pola1, DNA polymerase alpha catalytic subunit, Xenopus laevis

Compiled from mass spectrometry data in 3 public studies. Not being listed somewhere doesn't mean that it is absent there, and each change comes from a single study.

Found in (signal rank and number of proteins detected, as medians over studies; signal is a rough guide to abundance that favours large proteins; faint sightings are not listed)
* oocytes — #1300 of 5100 (1 study)

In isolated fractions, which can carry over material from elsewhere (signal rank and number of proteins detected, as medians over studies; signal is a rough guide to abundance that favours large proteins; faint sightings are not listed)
* egg extract, chromatin — #260 of 1100 (1 study)

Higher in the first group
* UV-C irradiated DNA vs untreated DNA [sperm chromatin re-isolated from Xenopus laevis egg extract]: 4.2× (n=4)
* UV-C (2000 J/m2) treated vs untreated sperm chromatin, both in mock-depleted extract [chromatin-bound proteins from sperm chromatin incubated in Xenopus laevis egg extract]: 48× (n=4)
* Polk depletion vs mock depletion, on UV-C treated sperm chromatin [chromatin-bound proteins from sperm chromatin incubated in Xenopus laevis egg extract]: 1.7× (n=4)

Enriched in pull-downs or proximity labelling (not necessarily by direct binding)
* SCAI-C antibody pull-down vs control IgG [antibody pull-downs from Xenopus laevis egg extract]: 15× (n=4)